BCP1 – Protein BCP1 in Candida albicans

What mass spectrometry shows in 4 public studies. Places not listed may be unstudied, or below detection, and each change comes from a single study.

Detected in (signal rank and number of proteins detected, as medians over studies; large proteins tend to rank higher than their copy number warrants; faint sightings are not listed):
* cultured cells  #1500 of 3600 (3 studies, 790 to 1600)
* bone marrow-derived macrophages (Mus musculus with Candida albicans)  #5200 of 9300 (1 study)

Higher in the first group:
* Spider medium vs YNB minimal medium, in Candida albicans SC5314 cells: 1.8-fold (n=4)